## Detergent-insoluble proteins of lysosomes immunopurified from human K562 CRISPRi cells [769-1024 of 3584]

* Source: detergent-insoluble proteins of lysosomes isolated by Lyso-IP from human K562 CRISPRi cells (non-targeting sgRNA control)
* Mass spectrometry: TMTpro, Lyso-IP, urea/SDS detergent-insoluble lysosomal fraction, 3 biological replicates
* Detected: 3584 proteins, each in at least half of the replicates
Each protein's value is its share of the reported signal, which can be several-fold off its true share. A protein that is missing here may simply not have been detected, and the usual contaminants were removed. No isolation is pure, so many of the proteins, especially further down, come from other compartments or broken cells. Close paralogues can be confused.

| Rank | Gene | Accession | Protein | Abundance (%) | Annotated in |
| --- | --- | --- | --- | --- | --- |
| 769 | RMC1 | Q96DM3 | Regulator of MON1-CCZ1 complex | 0.027 | lysosome and late endosome membrane |
| 770 | MAPK1 | P28482 | Mitogen-activated protein kinase 1 | 0.027 | cytoplasm and cytoskeleton |
| 771 | CISD1 | Q9NZ45 | CDGSH iron-sulfur domain-containing protein 1 | 0.027 | mitochondrion |
| 772 | FLNB | O75369 | Filamin-B | 0.027 | cytoplasm and cell cortex |
| 773 | L2HGDH | Q9H9P8 | L-2-hydroxyglutarate dehydrogenase, mitochondrial | 0.027 | mitochondrion |
| 774 | RAB2A | P61019 | Ras-related protein Rab-2A | 0.027 | endoplasmic reticulum and melanosome |
| 775 | TCIRG1 | Q13488 | V-type proton ATPase 116 kDa subunit a 3 | 0.027 | membrane |
| 776 | CKM | P06732 | Creatine kinase M-type | 0.027 | cytoplasm |
| 777 | NBR1 | Q14596 | Next to BRCA1 gene 1 protein | 0.027 | cytoplasm and cytoplasmic vesicle |
| 778 | TBK1 | Q9UHD2 | Serine/threonine-protein kinase TBK1 | 0.027 | cytoplasm |
| 779 | IARS2 | Q9NSE4 | Isoleucine--tRNA ligase, mitochondrial | 0.027 | mitochondrion |
| 780 | ROCK2 | O75116 | Rho-associated protein kinase 2 | 0.027 | cytoplasm and cell membrane |
| 781 | PSMD5 | Q16401 | 26S proteasome non-ATPase regulatory subunit 5 | 0.026 |  |
| 782 | ACSM3 | Q53FZ2 | Acyl-coenzyme A synthetase ACSM3, mitochondrial | 0.026 | mitochondrion |
| 783 | GLG1 | Q92896 | Golgi apparatus protein 1 | 0.026 | Golgi and cytoplasm |
| 784 | BSG | P35613 | Basigin | 0.026 | melanosome and cell membrane |
| 785 | GAPDH | P04406 | Glyceraldehyde-3-phosphate dehydrogenase | 0.026 | cytoplasm and cytosol |
| 786 | MCM2 | P49736 | DNA replication licensing factor MCM2 | 0.026 | nucleus and chromosome |
| 787 | GCLM | P48507 | Glutamate--cysteine ligase regulatory subunit | 0.026 |  |
| 788 | PLSCR1 | O15162 | Phospholipid scramblase 1 | 0.026 | cell membrane and nucleus |
| 789 | CORO1C | Q9ULV4 | Coronin-1C | 0.026 | cell membrane and cell projection |
| 790 | TAOK2 | Q9UL54 | Serine/threonine-protein kinase TAO2 | 0.026 | cytoplasmic vesicle membrane and cytoplasm |
| 791 | PPIH | O43447 | Peptidyl-prolyl cis-trans isomerase H | 0.026 | nucleus and cytoplasm |
| 792 | CTSA | P10619 | Lysosomal protective protein | 0.026 | lysosome |
| 793 | EMD | P50402 | Emerin | 0.026 | nucleus |
| 794 | SEPTIN2 | Q15019 | Septin-2 | 0.026 | cytoplasm and cytoskeleton |
| 795 | DNAJB1 | P25685 | DnaJ homolog subfamily B member 1 | 0.026 | cytoplasm and nucleus |
| 796 | HNRNPF | P52597 | Heterogeneous nuclear ribonucleoprotein F | 0.026 | nucleus and nucleoplasm |
| 797 | PHB1 | P35232 | Prohibitin 1 | 0.026 | mitochondrion and nucleus |
| 798 | RAB21 | Q9UL25 | Ras-related protein Rab-21 | 0.026 | endoplasmic reticulum and Golgi |
| 799 | QARS1 | P47897 | Glutamine--tRNA ligase | 0.026 | cytoplasm and cytosol |
| 800 | MRPL47 | Q9HD33 | Large ribosomal subunit protein uL29m | 0.026 | mitochondrion |
| 801 | PGAM4 | Q8N0Y7 | Probable phosphoglycerate mutase 4 | 0.026 |  |
| 802 | PAFAH1B3 | Q15102 | Platelet-activating factor acetylhydrolase IB subunit alpha1 | 0.026 | cytoplasm |
| 803 | SRSF4 | Q08170 | Serine/arginine-rich splicing factor 4 | 0.026 | nucleus |
| 804 | USP7 | Q93009 | Ubiquitin carboxyl-terminal hydrolase 7 | 0.025 | nucleus and cytoplasm |
| 805 | VPS18 | Q9P253 | Vacuolar protein sorting-associated protein 18 homolog | 0.025 | late endosome membrane and lysosome |
| 806 | TOP2B | Q02880 | DNA topoisomerase 2-beta | 0.025 | nucleus and nucleolus |
| 807 | NUMA1 | Q14980 | Nuclear mitotic apparatus protein 1 | 0.025 | nucleus and nucleoplasm |
| 808 | TPM3 | P06753 | Tropomyosin alpha-3 chain | 0.025 | cytoplasm and cytoskeleton |
| 809 | PSMC4 | P43686 | 26S proteasome regulatory subunit 6B | 0.025 | cytoplasm and nucleus |
| 810 | TBRG4 | Q969Z0 | FAST kinase domain-containing protein 4 | 0.025 | mitochondrion |
| 811 | ABCA3 | Q99758 | Phospholipid-transporting ATPase ABCA3 | 0.025 | endosome and multivesicular body membrane |
| 812 | SPTBN4 | Q9H254 | Spectrin beta chain, non-erythrocytic 4 | 0.025 | cytoplasm and cytoskeleton |
| 813 | CTSZ | Q9UBR2 | Cathepsin Z | 0.025 | lysosome |
| 814 | NOL11 | Q9H8H0 | Nucleolar protein 11 | 0.025 | nucleus and nucleolus |
| 815 | PPA1 | Q15181 | Inorganic pyrophosphatase | 0.025 | cytoplasm |
| 816 | VPS13C | Q709C8 | Intermembrane lipid transfer protein VPS13C | 0.025 | mitochondrion and lipid droplet |
| 817 | USP9X | Q93008 | Ubiquitin carboxyl-terminal hydrolase 9X | 0.025 | cytoplasm and cytosol |
| 818 | FUCA2 | Q9BTY2 | Plasma alpha-L-fucosidase | 0.025 | secreted |
| 819 | TUBA1C | Q9BQE3 | Tubulin alpha-1C chain | 0.025 | cytoplasm and cytoskeleton |
| 820 | RAB15 | P59190 | Ras-related protein Rab-15 | 0.025 | cell membrane |
| 821 | SPG21 | Q9NZD8 | Maspardin | 0.025 | cytoplasm and cytosol |
| 822 | CTSS | P25774 | Cathepsin S | 0.025 | lysosome and secreted |
| 823 | TRMT112 | Q9UI30 | Multifunctional methyltransferase subunit TRM112-like protein | 0.025 | nucleus and nucleoplasm |
| 824 | STT3A | P46977 | Dolichyl-diphosphooligosaccharide--protein glycosyltransferase subunit STT3A | 0.025 | endoplasmic reticulum |
| 825 | SARS1 | P49591 | Serine--tRNA ligase, cytoplasmic | 0.025 | cytoplasm and nucleus |
| 826 | PRKCB | P05771 | Protein kinase C beta type | 0.025 | cytoplasm and nucleus |
| 827 | ATL3 | Q6DD88 | Atlastin-3 | 0.025 | endoplasmic reticulum |
| 828 | KCT2 | Q8NC54 | Keratinocyte-associated transmembrane protein 2 | 0.024 | membrane |
| 829 | ATP6V1H | Q9UI12 | V-type proton ATPase subunit H | 0.024 | cytoplasmic vesicle and clathrin-coated vesicle membrane |
| 830 | DRAM2 | Q6UX65 | DNA damage-regulated autophagy modulator protein 2 | 0.024 | lysosome and photoreceptor inner segment |
| 831 | NPM1 | P06748 | Nucleophosmin | 0.024 | nucleus and nucleolus |
| 832 | TOLLIP | Q9H0E2 | Toll-interacting protein | 0.024 | cytoplasm and endosome |
| 833 | NUP62 | P37198 | Nuclear pore glycoprotein p62 | 0.024 | nucleus and nuclear pore complex |
| 834 | FHOD1 | Q9Y613 | FH1/FH2 domain-containing protein 1 | 0.024 | cytoplasm and cytoskeleton |
| 835 | VPS33A | Q96AX1 | Vacuolar protein sorting-associated protein 33A | 0.024 | cytoplasmic vesicle and late endosome membrane |
| 836 | OSTM1 | Q86WC4 | Osteopetrosis-associated transmembrane protein 1 | 0.024 | lysosome |
| 837 | NBAS | A2RRP1 | NBAS subunit of NRZ tethering complex | 0.024 | cytoplasm and endoplasmic reticulum |
| 838 | HIBCH | Q6NVY1 | 3-hydroxyisobutyryl-CoA hydrolase, mitochondrial | 0.024 | mitochondrion |
| 839 | MTDH | Q86UE4 | Protein LYRIC | 0.024 | endoplasmic reticulum and nucleus |
| 840 | YKT6 | O15498 | Synaptobrevin homolog YKT6 | 0.024 | cytoplasm and cytosol |
| 841 | AGA | P20933 | N(4)-(beta-N-acetylglucosaminyl)-L-asparaginase | 0.024 | lysosome |
| 842 | HK2 | P52789 | Hexokinase-2 | 0.024 | mitochondrion and cytoplasm |
| 843 | EHHADH | Q08426 | Peroxisomal bifunctional enzyme | 0.024 | peroxisome |
| 844 | ATP2B4 | P23634 | Plasma membrane calcium-transporting ATPase 4 | 0.024 | cell membrane and cell projection |
| 845 | CBS | P35520 | Cystathionine beta-synthase | 0.024 | cytoplasm and nucleus |
| 846 | LDLR | P01130 | Low-density lipoprotein receptor | 0.024 | cell membrane and membrane |
| 847 | MRPL11 | Q9Y3B7 | Large ribosomal subunit protein uL11m | 0.024 | mitochondrion |
| 848 | NUP205 | Q92621 | Nuclear pore complex protein Nup205 | 0.024 | nucleus and nuclear pore complex |
| 849 | CSNK1G3 | Q9Y6M4 | Casein kinase I isoform gamma-3 | 0.024 | cytoplasm |
| 850 | PDHB | P11177 | Pyruvate dehydrogenase E1 component subunit beta, mitochondrial | 0.024 | mitochondrion |
| 851 | DHRS3 | O75911 | Short-chain dehydrogenase/reductase 3 | 0.024 | membrane |
| 852 | KIF23 | Q02241 | Kinesin-like protein KIF23 | 0.023 | nucleus and cytoplasm |
| 853 | RPL18 | Q07020 | Large ribosomal subunit protein eL18 | 0.023 | cytoplasm and cytosol |
| 854 | VPS45 | Q9NRW7 | Vacuolar protein sorting-associated protein 45 | 0.023 | Golgi and endosome membrane |
| 855 | RNF13 | O43567 | E3 ubiquitin-protein ligase RNF13 | 0.023 | endoplasmic reticulum and late endosome membrane |
| 856 | TRAPPC8 | Q9Y2L5 | Trafficking protein particle complex subunit 8 | 0.023 | Golgi |
| 857 | EIF3A | Q14152 | Eukaryotic translation initiation factor 3 subunit A | 0.023 | cytoplasm |
| 858 | ERI1 | Q8IV48 | 3'-5' exoribonuclease 1 | 0.023 | cytoplasm and nucleus |
| 859 | NPLOC4 | Q8TAT6 | Nuclear protein localization protein 4 homolog | 0.023 | cytoplasm and cytosol |
| 860 | PPP1R9B | Q96SB3 | Neurabin-2 | 0.023 | cytoplasm and cytoskeleton |
| 861 | EXOC3 | O60645 | Exocyst complex component 3 | 0.023 | cytoplasm and perinuclear region |
| 862 | ITGB1 | P05556 | Integrin beta-1 | 0.023 | cell membrane and cell projection |
| 863 | SSR1 | P43307 | Translocon-associated protein subunit alpha | 0.023 | endoplasmic reticulum |
| 864 | NUCB2 | P80303 | Nucleobindin-2 | 0.023 | Golgi and membrane |
| 865 | DCTN2 | Q13561 | Dynactin subunit 2 | 0.023 | cytoplasm and cytoskeleton |
| 866 | STAM | Q92783 | Signal transducing adapter molecule 1 | 0.023 | cytoplasm and early endosome membrane |
| 867 | RAB18 | Q9NP72 | Ras-related protein Rab-18 | 0.023 | endoplasmic reticulum and Golgi |
| 868 | TNFRSF10A | O00220 | Tumor necrosis factor receptor superfamily member 10A | 0.023 | cell membrane and membrane raft |
| 869 | DCTN1 | Q14203 | Dynactin subunit 1 | 0.023 | cytoplasm and cytoskeleton |
| 870 | NDUFA9 | Q16795 | NADH dehydrogenase [ubiquinone] 1 alpha subcomplex subunit 9, mitochondrial | 0.023 | mitochondrion |
| 871 | CD55 | P08174 | Complement decay-accelerating factor | 0.023 | cell membrane and secreted |
| 872 | PSMB2 | P49721 | Proteasome subunit beta type-2 | 0.023 | cytoplasm and nucleus |
| 873 | MCM5 | P33992 | DNA replication licensing factor MCM5 | 0.023 | nucleus and chromosome |
| 874 | PIK3C3 | Q8NEB9 | Phosphatidylinositol 3-kinase catalytic subunit type 3 | 0.023 | midbody and late endosome |
| 875 | LYAR | Q9NX58 | Cell growth-regulating nucleolar protein | 0.023 | nucleus and nucleolus |
| 876 | DOCK8 | Q8NF50 | Dedicator of cytokinesis protein 8 | 0.023 | cytoplasm and cell membrane |
| 877 | ATP11B | Q9Y2G3 | Phospholipid-transporting ATPase IF | 0.023 | recycling endosome membrane and early endosome |
| 878 | NSFL1C | Q9UNZ2 | NSFL1 cofactor p47 | 0.023 | nucleus and Golgi |
| 879 | FUBP3 | Q96I24 | Far upstream element-binding protein 3 | 0.023 | nucleus |
| 880 | LSS | P48449 | Lanosterol synthase | 0.023 | endoplasmic reticulum |
| 881 | GTPBP4 | Q9BZE4 | GTP-binding protein 4 | 0.023 | nucleus and nucleolus |
| 882 | TRIM28 | Q13263 | Transcription intermediary factor 1-beta | 0.023 | nucleus |
| 883 | HADHB | P55084 | Trifunctional enzyme subunit beta, mitochondrial | 0.023 | mitochondrion and endoplasmic reticulum |
| 884 | HPCAL1 | P37235 | Hippocalcin-like protein 1 | 0.023 | membrane |
| 885 | SEC63 | Q9UGP8 | Translocation protein SEC63 homolog | 0.023 | endoplasmic reticulum |
| 886 | NIBAN1 | Q9BZQ8 | Protein Niban 1 | 0.023 | cytoplasm and membrane |
| 887 | EHD3 | Q9NZN3 | EH domain-containing protein 3 | 0.023 | recycling endosome membrane and cell membrane |
| 888 | ROCK1 | Q13464 | Rho-associated protein kinase 1 | 0.023 | cytoplasm and cytoskeleton |
| 889 | CCZ1 | P86791 | Vacuolar fusion protein CCZ1 homolog | 0.023 | lysosome |
| 890 | ATXN10 | Q9UBB4 | Ataxin-10 | 0.023 | cytoplasm and perinuclear region |
| 891 | UFL1 | O94874 | E3 UFM1-protein ligase 1 | 0.022 | endoplasmic reticulum and cytoplasm |
| 892 | SYTL4 | Q96C24 | Synaptotagmin-like protein 4 | 0.022 | membrane and cell membrane |
| 893 | TOM1L1 | O75674 | TOM1-like protein 1 | 0.022 | Golgi and endosome membrane |
| 894 | POR | P16435 | NADPH--cytochrome P450 reductase | 0.022 | endoplasmic reticulum |
| 895 | PSMA7 | O14818 | Proteasome subunit alpha type-7 | 0.022 | cytoplasm and nucleus |
| 896 | ARHGDIA | P52565 | Rho GDP-dissociation inhibitor 1 | 0.022 | cytoplasm |
| 897 | SEPTIN6 | Q14141 | Septin-6 | 0.022 | cytoplasm and cytoskeleton |
| 898 | EIF3M | Q7L2H7 | Eukaryotic translation initiation factor 3 subunit M | 0.022 | cytoplasm |
| 899 | KHDRBS1 | Q07666 | KH domain-containing, RNA-binding, signal transduction-associated protein 1 | 0.022 | nucleus and cytoplasm |
| 900 | SNX27 | Q96L92 | Sorting nexin-27 | 0.022 | early endosome membrane and cytoplasm |
| 901 | WDR1 | O75083 | WD repeat-containing protein 1 | 0.022 | cytoplasm and cytoskeleton |
| 902 | IFNGR1 | P15260 | Interferon gamma receptor 1 | 0.022 | cell membrane |
| 903 | CD63 | P08962 | CD63 antigen | 0.022 | cell membrane and lysosome |
| 904 | RPL9 | P32969 | Large ribosomal subunit protein uL6 | 0.022 | cytoplasm |
| 905 | RER1 | O15258 | Protein RER1 | 0.022 | Golgi |
| 906 | GDF15 | Q99988 | Growth/differentiation factor 15 | 0.022 | secreted |
| 907 | GGCT | O75223 | Gamma-glutamylcyclotransferase | 0.022 |  |
| 908 | RHAG | Q02094 | Ammonium transporter Rh type A | 0.022 | membrane |
| 909 | BMP2K | Q9NSY1 | BMP-2-inducible protein kinase | 0.022 | nucleus |
| 910 | TXNL1 | O43396 | Thioredoxin-like protein 1 | 0.022 | cytoplasm and nucleus |
| 911 | TLN2 | Q9Y4G6 | Talin-2 | 0.022 | cytoplasm and cell junction |
| 912 | RPS4Y1 | P22090 | Small ribosomal subunit protein eS4, Y isoform 1 | 0.022 |  |
| 913 | DIP2B | Q9P265 | Disco-interacting protein 2 homolog B | 0.022 | cell projection and dendrite |
| 914 | SCD | O00767 | Stearoyl-CoA desaturase | 0.022 | endoplasmic reticulum |
| 915 | GSTO1 | P78417 | Glutathione S-transferase omega-1 | 0.022 | cytoplasm and cytosol |
| 916 | NCAPD2 | Q15021 | Condensin complex subunit 1 | 0.022 | nucleus and cytoplasm |
| 917 | FN3K | Q9H479 | Fructosamine-3-kinase | 0.022 |  |
| 918 | DHX15 | O43143 | ATP-dependent RNA helicase DHX15 | 0.022 | nucleus and nucleolus |
| 919 | GALNT7 | Q86SF2 | N-acetylgalactosaminyltransferase 7 | 0.022 | Golgi |
| 920 | OSBPL9 | Q96SU4 | Oxysterol-binding protein-related protein 9 | 0.022 | late endosome membrane and Golgi |
| 921 | DAAM1 | Q9Y4D1 | Disheveled-associated activator of morphogenesis 1 | 0.022 | cytoplasm and cytoskeleton |
| 922 | CORO1A | P31146 | Coronin-1A | 0.022 | cytoplasm and cytoskeleton |
| 923 | VPS39 | Q96JC1 | Vam6/Vps39-like protein | 0.022 | cytoplasm and lysosome |
| 924 | RRP1 | P56182 | Ribosomal RNA processing protein 1 homolog A | 0.022 | nucleus and nucleolus |
| 925 | MCM6 | Q14566 | DNA replication licensing factor MCM6 | 0.022 | nucleus and chromosome |
| 926 | LAPTM4A | Q15012 | Lysosomal-associated transmembrane protein 4A | 0.022 | endomembrane system |
| 927 | CYFIP1 | Q7L576 | Cytoplasmic FMR1-interacting protein 1 | 0.022 | cytoplasm and perinuclear region |
| 928 | ATP6V1D | Q9Y5K8 | V-type proton ATPase subunit D | 0.022 | membrane and cytoplasmic vesicle |
| 929 | SMC3 | Q9UQE7 | Structural maintenance of chromosomes protein 3 | 0.022 | nucleus and chromosome |
| 930 | CEP131 | Q9UPN4 | Centrosomal protein of 131 kDa | 0.022 | cytoplasm and cytoskeleton |
| 931 | CT45A9 | P0DMV2 | Cancer/testis antigen family 45 member A9 | 0.021 |  |
| 932 | RPN2 | P04844 | Dolichyl-diphosphooligosaccharide--protein glycosyltransferase subunit 2 | 0.021 | endoplasmic reticulum |
| 933 | LNPEP | Q9UIQ6 | Leucyl-cystinyl aminopeptidase | 0.021 | cell membrane and secreted |
| 934 | WWP2 | O00308 | NEDD4-like E3 ubiquitin-protein ligase WWP2 | 0.021 | nucleus |
| 935 | PFDN2 | Q9UHV9 | Prefoldin subunit 2 | 0.021 | nucleus and cytoplasm |
| 936 | RCC2 | Q9P258 | Protein RCC2 | 0.021 | nucleus and nucleolus |
| 937 | RPS19 | P39019 | Small ribosomal subunit protein eS19 | 0.021 | cytoplasm and nucleus |
| 938 | TJP1 | Q07157 | Tight junction protein 1 | 0.021 | cell membrane and cell junction |
| 939 | RPS13 | P62277 | Small ribosomal subunit protein uS15 | 0.021 | cytoplasm and nucleus |
| 940 | NSUN5 | Q96P11 | 28S rRNA (cytosine-C(5))-methyltransferase | 0.021 | nucleus and nucleolus |
| 941 | LAMTOR1 | Q6IAA8 | Ragulator complex protein LAMTOR1 | 0.021 | lysosome and late endosome membrane |
| 942 | BOP1 | Q14137 | Ribosome biogenesis protein BOP1 | 0.021 | nucleus and nucleolus |
| 943 | YBX1 | P67809 | Y-box-binding protein 1 | 0.021 | cytoplasm and nucleus |
| 944 | DLAT | P10515 | Dihydrolipoyllysine-residue acetyltransferase component of pyruvate dehydrogenase complex, mitochondrial | 0.021 | mitochondrion |
| 945 | KIF11 | P52732 | Kinesin-like protein KIF11 | 0.021 | cytoplasm and cytoskeleton |
| 946 | MCAM | P43121 | Cell surface glycoprotein MUC18 | 0.021 | membrane |
| 947 | GLO1 | Q04760 | Lactoylglutathione lyase | 0.021 |  |
| 948 | LARS2 | Q15031 | Leucine--tRNA ligase, mitochondrial | 0.021 | mitochondrion |
| 949 | ECHS1 | P30084 | Enoyl-CoA hydratase, mitochondrial | 0.021 | mitochondrion |
| 950 | SLC7A5 | Q01650 | Large neutral amino acids transporter small subunit 1 | 0.021 | apical cell membrane and cell membrane |
| 951 | MIA3 | Q5JRA6 | Transport and Golgi organization protein 1 homolog | 0.021 | endoplasmic reticulum |
| 952 | ALDH2 | P05091 | Aldehyde dehydrogenase, mitochondrial | 0.021 | mitochondrion |
| 953 | DDX39B | Q13838 | Spliceosome RNA helicase DDX39B | 0.021 | nucleus and cytoplasm |
| 954 | VPS11 | Q9H270 | Vacuolar protein sorting-associated protein 11 homolog | 0.021 | endosome and late endosome membrane |
| 955 | IDE | P14735 | Insulin-degrading enzyme | 0.021 | cytoplasm and cytosol |
| 956 | PPAT | Q06203 | Amidophosphoribosyltransferase | 0.021 |  |
| 957 | MFAP1 | P55081 | Microfibrillar-associated protein 1 | 0.021 | nucleus |
| 958 | VPS4B | O75351 | Vacuolar protein sorting-associated protein 4B | 0.021 | late endosome membrane |
| 959 | ACSL1 | P33121 | Long-chain-fatty-acid--CoA ligase 1 | 0.02 | mitochondrion and peroxisome |
| 960 | GABARAPL2 | P60520 | Gamma-aminobutyric acid receptor-associated protein-like 2 | 0.02 | cytoplasmic vesicle and autophagosome |
| 961 | UTP14A | Q9BVJ6 | U3 small nucleolar RNA-associated protein 14 homolog A | 0.02 | nucleus and nucleolus |
| 962 | PPM1F | P49593 | Protein phosphatase 1F | 0.02 |  |
| 963 | ARPC5L | Q9BPX5 | Actin-related protein 2/3 complex subunit 5-like protein | 0.02 | cytoplasm and cytoskeleton |
| 964 | MAP2K1 | Q02750 | Dual specificity mitogen-activated protein kinase kinase 1 | 0.02 | cytoplasm and cytoskeleton |
| 965 | EFHD2 | Q96C19 | EF-hand domain-containing protein D2 | 0.02 | membrane raft |
| 966 | BCAR1 | P56945 | Breast cancer anti-estrogen resistance protein 1 | 0.02 | cell junction and focal adhesion |
| 967 | PREB | Q9HCU5 | Guanine nucleotide-exchange factor SEC12 | 0.02 | endoplasmic reticulum and nucleus |
| 968 | TM9SF2 | Q99805 | Transmembrane 9 superfamily member 2 | 0.02 | endosome membrane and Golgi |
| 969 | P3H1 | Q32P28 | Prolyl 3-hydroxylase 1 | 0.02 | endoplasmic reticulum and secreted |
| 970 | SNRPB | P14678 | Small nuclear ribonucleoprotein-associated proteins B and B' | 0.02 | cytoplasm and cytosol |
| 971 | STOML2 | Q9UJZ1 | Stomatin-like protein 2, mitochondrial | 0.02 | cell membrane and mitochondrion |
| 972 | SEH1L | Q96EE3 | Nucleoporin SEH1 | 0.02 | chromosome and centromere |
| 973 | TSR1 | Q2NL82 | Pre-rRNA-processing protein TSR1 homolog | 0.02 | nucleus and nucleolus |
| 974 | CUL2 | Q13617 | Cullin-2 | 0.02 | nucleus |
| 975 | CHCHD3 | Q9NX63 | MICOS complex subunit MIC19 | 0.02 | mitochondrion and cytoplasm |
| 976 | CAPN1 | P07384 | Calpain-1 catalytic subunit | 0.02 | cytoplasm and cell membrane |
| 977 | MRPL24 | Q96A35 | Large ribosomal subunit protein uL24m | 0.02 | mitochondrion |
| 978 | PCBP2 | Q15366 | Poly(rC)-binding protein 2 | 0.02 | nucleus and cytoplasm |
| 979 | ARPC4 | P59998 | Actin-related protein 2/3 complex subunit 4 | 0.02 | cytoplasm and cytoskeleton |
| 980 | RTN4 | Q9NQC3 | Reticulon-4 | 0.02 | endoplasmic reticulum and cell membrane |
| 981 | EIF2A | Q9BY44 | Eukaryotic translation initiation factor 2A | 0.02 |  |
| 982 | CTPS1 | P17812 | CTP synthase 1 | 0.02 | cytoplasm and cytosol |
| 983 | PUF60 | Q9UHX1 | Poly(U)-binding-splicing factor PUF60 | 0.02 | nucleus |
| 984 | BECN1 | Q14457 | Beclin-1 | 0.02 | cytoplasm and Golgi |
| 985 | ESD | P10768 | S-formylglutathione hydrolase | 0.02 | cytoplasm and cytoplasmic vesicle |
| 986 | FRG1 | Q14331 | Protein FRG1 | 0.02 | nucleus and cajal body |
| 987 | TAOK3 | Q9H2K8 | Serine/threonine-protein kinase TAO3 | 0.02 | cytoplasm and cell membrane |
| 988 | OSBPL3 | Q9H4L5 | Oxysterol-binding protein-related protein 3 | 0.019 | endoplasmic reticulum and cytoplasm |
| 989 | STARD3NL | O95772 | STARD3 N-terminal-like protein | 0.019 | late endosome membrane |
| 990 | NASP | P49321 | Nuclear autoantigenic sperm protein | 0.019 | cytoplasm and nucleus |
| 991 | ACAA1 | P09110 | 3-ketoacyl-CoA thiolase, peroxisomal | 0.019 | peroxisome |
| 992 | NPEPPS | P55786 | Puromycin-sensitive aminopeptidase | 0.019 | cytoplasm and cytosol |
| 993 | ATP11A | P98196 | Phospholipid-transporting ATPase IH | 0.019 | cell membrane and early endosome |
| 994 | BCAP31 | P51572 | B-cell receptor-associated protein 31 | 0.019 | endoplasmic reticulum |
| 995 | BAG6 | P46379 | Large proline-rich protein BAG6 | 0.019 | cytoplasm and cytosol |
| 996 | COTL1 | Q14019 | Coactosin-like protein | 0.019 | cytoplasm and cytoskeleton |
| 997 | SBDS | Q9Y3A5 | Ribosome maturation protein SBDS | 0.019 | cytoplasm and nucleus |
| 998 | MAN1A1 | P33908 | Mannosyl-oligosaccharide 1,2-alpha-mannosidase IA | 0.019 | Golgi |
| 999 | DCAF13 | Q9NV06 | DDB1- and CUL4-associated factor 13 | 0.019 | nucleus and nucleolus |
| 1000 | RHOA | P61586 | Transforming protein RhoA | 0.019 | cell membrane and cytoplasm |
| 1001 | ATP11C | Q8NB49 | Phospholipid-transporting ATPase IG | 0.019 | cell membrane and endoplasmic reticulum |
| 1002 | RELT | Q969Z4 | Tumor necrosis factor receptor superfamily member 19L | 0.019 | cell membrane and cytoplasm |
| 1003 | TM9SF4 | Q92544 | Transmembrane 9 superfamily member 4 | 0.019 | membrane and Golgi |
| 1004 | RNF149 | Q8NC42 | E3 ubiquitin-protein ligase RNF149 | 0.019 | membrane |
| 1005 | MDH1 | P40925 | Malate dehydrogenase, cytoplasmic | 0.019 | cytoplasm and cytosol |
| 1006 | PICALM | Q13492 | Phosphatidylinositol-binding clathrin assembly protein | 0.019 | cell membrane and membrane |
| 1007 | CLCN3 | P51790 | H(+)/Cl(-) exchange transporter 3 | 0.019 | early endosome membrane and late endosome membrane |
| 1008 | RPL30 | P62888 | Large ribosomal subunit protein eL30 | 0.019 | cytoplasm |
| 1009 | PCBP1 | Q15365 | Poly(rC)-binding protein 1 | 0.019 | nucleus and cytoplasm |
| 1010 | ERLIN1 | O75477 | Erlin-1 | 0.019 | endoplasmic reticulum |
| 1011 | ATP6V0A2 | Q9Y487 | V-type proton ATPase 116 kDa subunit a 2 | 0.019 | cell membrane and endosome membrane |
| 1012 | NDFIP1 | Q9BT67 | NEDD4 family-interacting protein 1 | 0.019 | endosome membrane and Golgi |
| 1013 | PLCD1 | P51178 | 1-phosphatidylinositol 4,5-bisphosphate phosphodiesterase delta-1 | 0.019 |  |
| 1014 | UQCRC2 | P22695 | Cytochrome b-c1 complex subunit 2, mitochondrial | 0.019 | mitochondrion |
| 1015 | KRAS | P01116 | GTPase KRas | 0.019 | cell membrane and endomembrane system |
| 1016 | ANXA7 | P20073 | Annexin A7 | 0.019 |  |
| 1017 | SEC16A | O15027 | Protein transport protein Sec16A | 0.019 | endoplasmic reticulum and Golgi |
| 1018 | CYP51A1 | Q16850 | Lanosterol 14-alpha demethylase | 0.019 | endoplasmic reticulum and microsome membrane |
| 1019 | BYSL | Q13895 | Bystin | 0.019 | cytoplasm and nucleus |
| 1020 | AGPAT3 | Q9NRZ7 | 1-acyl-sn-glycerol-3-phosphate acyltransferase gamma | 0.019 | endoplasmic reticulum and nucleus |
| 1021 | SF3A2 | Q15428 | Splicing factor 3A subunit 2 | 0.019 | nucleus |
| 1022 | NCLN | Q969V3 | BOS complex subunit NCLN | 0.019 | endoplasmic reticulum |
| 1023 | NUP133 | Q8WUM0 | Nuclear pore complex protein Nup133 | 0.019 | nucleus and nuclear pore complex |
| 1024 | RAB11FIP1 | Q6WKZ4 | Rab11 family-interacting protein 1 | 0.018 | recycling endosome and cytoplasmic vesicle |